Cdr2l – Cerebellar degeneration-related protein 2-like in Rattus norvegicus [D4ABP3]

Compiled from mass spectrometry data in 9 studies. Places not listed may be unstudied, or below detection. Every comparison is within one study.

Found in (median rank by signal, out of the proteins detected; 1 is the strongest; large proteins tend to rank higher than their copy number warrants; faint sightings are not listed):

trigeminal ganglion; no. 1900 of 4800 (1 study)
bone marrow mesenchymal stromal cells; no. 2800 of 7300 (1 study)
oligodendrocyte precursor cells; no. 2000 of 3400 (1 study)
PC12 cells; no. 2400 of 3900 (1 study)
spinal cord; no. 3800 of 6900 (2 studies, 3700 to 4000)
glomerulus; no. 3700 of 6200 (1 study)
cultured neuronal cells; no. 4000 of 6300 (1 study)

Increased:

Tbx18 transduction vs GFP transduction — neonatal rat ventricular myocytes in culture — 1.4x (n=5)